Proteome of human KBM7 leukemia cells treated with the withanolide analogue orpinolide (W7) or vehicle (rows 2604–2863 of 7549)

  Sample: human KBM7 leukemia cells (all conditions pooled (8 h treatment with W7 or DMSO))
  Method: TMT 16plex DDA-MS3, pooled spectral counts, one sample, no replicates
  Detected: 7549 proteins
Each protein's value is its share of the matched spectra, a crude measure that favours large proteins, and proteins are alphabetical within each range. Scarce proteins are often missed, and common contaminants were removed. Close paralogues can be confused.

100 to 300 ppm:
gene	protein_name
ACAD10	Acyl-CoA dehydrogenase family member 10
ACTBL2	Beta-actin-like protein 2
ACY1	Aminoacylase-1
ANXA1	Annexin A1
ARHGEF7	Rho guanine nucleotide exchange factor 7
ARMT1	Damage-control phosphatase ARMT1
ATP6V0A1	V-type proton ATPase 116 kDa subunit a 1
AURKA	Aurora kinase A
BRD1	Bromodomain-containing protein 1
CASC3	Protein CASC3
CCDC25	Coiled-coil domain-containing protein 25
CDK4	Cyclin-dependent kinase 4
CENPV	Centromere protein V
CFAP298	Cilia- and flagella-associated protein 298
CKAP2L	Cytoskeleton-associated protein 2-like
CMPK1	UMP-CMP kinase
COL6A1	Collagen alpha-1(VI) chain
CTDSPL2	CTD small phosphatase-like protein 2
CXorf38	Uncharacterized protein CXorf38
DARS2	Aspartate--tRNA ligase, mitochondrial
DGLUCY	D-glutamate cyclase, mitochondrial
DHX57	Putative ATP-dependent RNA helicase DHX57
DIABLO	Diablo IAP-binding mitochondrial protein
DIS3L	DIS3-like exonuclease 1
DIS3L2	DIS3-like exonuclease 2
DLGAP4	Disks large-associated protein 4
DNAJC21	DnaJ homolog subfamily C member 21
DPM1	Dolichol-phosphate mannosyltransferase subunit 1
DPP8	Dipeptidyl peptidase 8
DPP9	Dipeptidyl peptidase 9
DSG2	Desmoglein-2
DYNLL2	Dynein light chain 2, cytoplasmic
ENOPH1	Enolase-phosphatase E1
ERLEC1	Endoplasmic reticulum lectin 1
ESPL1	Separin
EXOC2	Exocyst complex component 2
EXOC3	Exocyst complex component 3
F11R	Junctional adhesion molecule A
FOXK1	Forkhead box protein K1
GON4L	GON-4-like protein
GPX7	Glutathione peroxidase 7
GRHPR	Glyoxylate reductase/hydroxypyruvate reductase
GSE1	Genetic suppressor element 1
HCCS	Holocytochrome c-type synthase
HECTD3	E3 ubiquitin-protein ligase HECTD3
HMGA2	High mobility group protein HMGI-C
HNRNPLL	Heterogeneous nuclear ribonucleoprotein L-like
HSD17B12	Very-long-chain 3-oxoacyl-CoA reductase
HSDL2	Hydroxysteroid dehydrogenase-like protein 2
INTS2	Integrator complex subunit 2
INTS7	Integrator complex subunit 7
JPT2	Jupiter microtubule associated homolog 2
LACTB	Serine beta-lactamase-like protein LACTB, mitochondrial
LRCH1	Leucine-rich repeat and calponin homology domain-containing protein 1
MAPK14	Mitogen-activated protein kinase 14
MAST4	Microtubule-associated serine/threonine-protein kinase 4
MEX3B	RNA-binding protein MEX3B
MFN1	Mitofusin-1
MGST1	Microsomal glutathione S-transferase 1
MIER1	Mesoderm induction early response protein 1
MOSPD2	Motile sperm domain-containing protein 2
MT2A	Metallothionein-2
MTR	Methionine synthase
NAA16	N-alpha-acetyltransferase 16, NatA auxiliary subunit
NBEAL2	Neurobeachin-like protein 2
NDUFAF2	NADH dehydrogenase [ubiquinone] 1 alpha subcomplex assembly factor 2
NF2	Merlin
NGLY1	Peptide-N(4)-(N-acetyl-beta-glucosaminyl)asparagine amidase
NOP9	Nucleolar protein 9
NUP62	Nuclear pore glycoprotein p62
OSBPL11	Oxysterol-binding protein-related protein 11
OSGEP	tRNA N6-adenosine threonylcarbamoyltransferase
OTULIN	Ubiquitin thioesterase otulin
P4HA2	Prolyl 4-hydroxylase subunit alpha-2
PAK1	Serine/threonine-protein kinase PAK 1
PARP4	Protein mono-ADP-ribosyltransferase PARP4
PATL1	Protein PAT1 homolog 1
PCID2	PCI domain-containing protein 2
PFDN4	Prefoldin subunit 4
PHACTR4	Phosphatase and actin regulator 4
PI4K2A	Phosphatidylinositol 4-kinase type 2-alpha
PICALM	Phosphatidylinositol-binding clathrin assembly protein
PINX1	PIN2/TERF1-interacting telomerase inhibitor 1
PLOD1	Procollagen-lysine,2-oxoglutarate 5-dioxygenase 1
PODXL	Podocalyxin
POLR1C	DNA-directed RNA polymerases I and III subunit RPAC1
PRPS2	Ribose-phosphate pyrophosphokinase 2
PSME3IP1	PSME3-interacting protein
PSPH	Phosphoserine phosphatase
PTPN12	Tyrosine-protein phosphatase non-receptor type 12
PUM2	Pumilio homolog 2
RBM27	RNA-binding protein 27
RECQL5	ATP-dependent DNA helicase Q5
RESF1	Retroelement silencing factor 1
RNPS1	RNA-binding protein with serine-rich domain 1
SAAL1	Protein SAAL1
SCAPER	S phase cyclin A-associated protein in the endoplasmic reticulum
SEC24D	Protein transport protein Sec24D
SF3A2	Splicing factor 3A subunit 2
SLBP	Histone RNA hairpin-binding protein
SLC12A6	Solute carrier family 12 member 6
SLC39A10	Zinc transporter ZIP10
SMARCD1	SWI/SNF-related matrix-associated actin-dependent regulator of chromatin subfamily D member 1
SNRPB2	U2 small nuclear ribonucleoprotein B''
SNX6	Sorting nexin-6
SPAG7	Sperm-associated antigen 7
SPG21	Maspardin
STEEP1	STING ER exit protein
SUCLG1	Succinate--CoA ligase [ADP/GDP-forming] subunit alpha, mitochondrial
TARS2	Threonine--tRNA ligase, mitochondrial
TAX1BP1	Tax1-binding protein 1
TELO2	Telomere length regulation protein TEL2 homolog
THOC6	THO complex subunit 6
TRIM56	E3 ubiquitin-protein ligase TRIM56
TRNT1	CCA tRNA nucleotidyltransferase 1, mitochondrial
TSC2	Tuberin
TSN	Translin
TUBAL3	Tubulin alpha chain-like 3
TUBGCP2	Gamma-tubulin complex component 2
UBE2I	SUMO-conjugating enzyme UBC9
UBXN1	UBX domain-containing protein 1
VPS33A	Vacuolar protein sorting-associated protein 33A
VPS8	Vacuolar protein sorting-associated protein 8 homolog
YJU2	Splicing factor YJU2
ZNF451	E3 SUMO-protein ligase ZNF451
ZNF687	Zinc finger protein 687
ZNF800	Zinc finger protein 800

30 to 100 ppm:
gene	name
AARSD1	Alanyl-tRNA editing protein Aarsd1
ACTR1A	Alpha-centractin
AKAP17A	A-kinase anchor protein 17A
ALS2	Alsin
ANKMY2	Ankyrin repeat and MYND domain-containing protein 2
AP2A2	AP-2 complex subunit alpha-2
ARF5	ADP-ribosylation factor 5
ARHGAP17	Rho GTPase-activating protein 17
ARMC6	Armadillo repeat-containing protein 6
CABIN1	Calcineurin-binding protein cabin-1
CBFB	Core-binding factor subunit beta
CCDC50	Coiled-coil domain-containing protein 50
CDS2	Phosphatidate cytidylyltransferase 2
CEP135	Centrosomal protein of 135 kDa
CEP55	Centrosomal protein of 55 kDa
CFDP1	Craniofacial development protein 1
CFH	Complement factor H
CHDH	Choline dehydrogenase, mitochondrial
CNPY2	Protein canopy homolog 2
COPS5	COP9 signalosome complex subunit 5
CUTA	Protein CutA
CYP1B1	Cytochrome P450 1B1
DAP3	Small ribosomal subunit protein mS29
DBI	Acyl-CoA-binding protein
DHRS7	Dehydrogenase/reductase SDR family member 7
DMAP1	DNA methyltransferase 1-associated protein 1
DSTN	Destrin
DUS3L	tRNA-dihydrouridine(47) synthase [NAD(P)(+)]-like
DVL2	Segment polarity protein dishevelled homolog DVL-2
ECI1	Enoyl-CoA delta isomerase 1, mitochondrial
ECI2	Enoyl-CoA delta isomerase 2
EXD2	Exonuclease 3'-5' domain-containing protein 2
FAM136A	Protein FAM136A
GAB2	GRB2-associated-binding protein 2
GCDH	Glutaryl-CoA dehydrogenase, mitochondrial
GET4	Golgi to ER traffic protein 4 homolog
GLE1	mRNA export factor GLE1
GNAI3	Guanine nucleotide-binding protein G(i) subunit alpha-3
GOLM2	Protein GOLM2
HDGFL3	Hepatoma-derived growth factor-related protein 3
HEATR3	HEAT repeat-containing protein 3
HMGCR	3-hydroxy-3-methylglutaryl-coenzyme A reductase
HSD17B11	Estradiol 17-beta-dehydrogenase 11
IFIT3	Interferon-induced protein with tetratricopeptide repeats 3
IFT74	Intraflagellar transport protein 74 homolog
IKBIP	Inhibitor of nuclear factor kappa-B kinase-interacting protein
INPP5B	Type II inositol 1,4,5-trisphosphate 5-phosphatase
ITSN1	Intersectin-1
IWS1	Protein IWS1 homolog
JAK3	Tyrosine-protein kinase JAK3
JPH1	Junctophilin-1
JUP	Junction plakoglobin
KPNA1	Importin subunit alpha-5
LEO1	RNA polymerase-associated protein LEO1
LIMD1	LIM domain-containing protein 1
LPCAT2	Lysophosphatidylcholine acyltransferase 2
LUC7L	Putative RNA-binding protein Luc7-like 1
MAP2K2	Dual specificity mitogen-activated protein kinase kinase 2
MARK3	MAP/microtubule affinity-regulating kinase 3
METTL2B	tRNA N(3)-cytidine methyltransferase METTL2B
MIS18BP1	Mis18-binding protein 1
MOB4	MOB-like protein phocein
MPI	Mannose-6-phosphate isomerase
MRPS22	Small ribosomal subunit protein mS22
MYSM1	Deubiquitinase MYSM1
NCDN	Neurochondrin
NDE1	Nuclear distribution protein nudE homolog 1
NIPSNAP2	Protein NipSnap homolog 2
NOC4L	Nucleolar complex protein 4 homolog
NOM1	Nucleolar MIF4G domain-containing protein 1
NSMCE2	E3 SUMO-protein ligase NSE2
OBSL1	Obscurin-like protein 1
P3H1	Prolyl 3-hydroxylase 1
PAPOLG	Poly(A) polymerase gamma
PDPR	Pyruvate dehydrogenase phosphatase regulatory subunit, mitochondrial
PDZD8	PDZ domain-containing protein 8
PEX5	Peroxisomal targeting signal 1 receptor
PIK3C2A	Phosphatidylinositol 4-phosphate 3-kinase C2 domain-containing subunit alpha
PLEKHA7	Pleckstrin homology domain-containing family A member 7
PMM2	Phosphomannomutase 2
POLR3B	DNA-directed RNA polymerase III subunit RPC2
POLRMT	DNA-directed RNA polymerase, mitochondrial
PPIL2	RING-type E3 ubiquitin-protein ligase PPIL2
PPP3CB	Serine/threonine-protein phosphatase 2B catalytic subunit beta isoform
PPP6R2	Serine/threonine-protein phosphatase 6 regulatory subunit 2
PRAM1	PML-RARA-regulated adapter molecule 1
PREX1	Phosphatidylinositol 3,4,5-trisphosphate-dependent Rac exchanger 1 protein
PRKD2	Serine/threonine-protein kinase D2
PTPN13	Tyrosine-protein phosphatase non-receptor type 13
PTPN9	Tyrosine-protein phosphatase non-receptor type 9
PYCARD	Apoptosis-associated speck-like protein containing a CARD
RAB5B	Ras-related protein Rab-5B
RAC2	Ras-related C3 botulinum toxin substrate 2
RAD54L2	Helicase ARIP4
RALA	Ras-related protein Ral-A
RALGAPB	Ral GTPase-activating protein subunit beta
RAP1A	Ras-related protein Rap-1A
RARS2	Probable arginine--tRNA ligase, mitochondrial
RIPK1	Receptor-interacting serine/threonine-protein kinase 1
RPS27	Small ribosomal subunit protein eS27
RTF2	Replication termination factor 2
SCAMP3	Secretory carrier-associated membrane protein 3
SENP6	Sentrin-specific protease 6
SH3GL1	Endophilin-A2
SIL1	Nucleotide exchange factor SIL1
SNU13	NHP2-like protein 1
SORD	Sorbitol dehydrogenase
SPOUT1	28S rRNA (uridine-N(3))-methyltransferase
STRIP1	Striatin-interacting protein 1
SYNE3	Nesprin-3
TBCB	Tubulin-folding cofactor B
TECR	Very-long-chain enoyl-CoA reductase
THAP12	52 kDa repressor of the inhibitor of the protein kinase
TICRR	Treslin
TKFC	Triokinase/FMN cyclase
TLK2	Serine/threonine-protein kinase tousled-like 2
TOE1	Target of EGR1 protein 1
TRAPPC12	Trafficking protein particle complex subunit 12
TRIP13	Pachytene checkpoint protein 2 homolog
TRMT5	tRNA (guanine(37)-N(1))-methyltransferase
TUBB4A	Tubulin beta-4A chain
UBA5	Ubiquitin-like modifier-activating enzyme 5
UBQLN2	Ubiquilin-2
UGDH	UDP-glucose 6-dehydrogenase
USP32	Ubiquitin carboxyl-terminal hydrolase 32
USP42	Ubiquitin carboxyl-terminal hydrolase 42
UTP3	Something about silencing protein 10
VPS29	Vacuolar protein sorting-associated protein 29
VTA1	Vacuolar protein sorting-associated protein VTA1 homolog
WDR18	WD repeat-containing protein 18
WRAP53	Telomerase Cajal body protein 1
YARS2	Tyrosine--tRNA ligase, mitochondrial
ZMYND11	Zinc finger MYND domain-containing protein 11